**C8B (Complement component C8 beta chain) in Equus caballus [A0A3Q2LBD1]**

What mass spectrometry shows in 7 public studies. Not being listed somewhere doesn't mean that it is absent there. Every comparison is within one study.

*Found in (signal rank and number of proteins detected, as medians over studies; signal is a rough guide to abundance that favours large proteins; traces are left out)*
synovial fluid — #68 of 420 (2 studies, 33 to 100)
deep digital flexor tendon — #850 of 3900 (1 study)
articular cartilage — #750 of 3000 (1 study)
superficial digital flexor tendon — #1100 of 4600 (1 study)
common digital extensor tendon — #1100 of 3800 (1 study)
right atrium — #2300 of 3900 (2 studies, 1900 to 2700)
left atrium — #2300 of 3800 (2 studies, 2000 to 2700)
right ventricle — #3000 of 4600 (1 study)

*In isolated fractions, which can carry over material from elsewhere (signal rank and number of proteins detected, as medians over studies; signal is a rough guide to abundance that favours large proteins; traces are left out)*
blood plasma, depleted of abundant proteins — #83 of 930 (1 study)
synovial fluid, depleted of abundant proteins — #50 of 280 (1 study)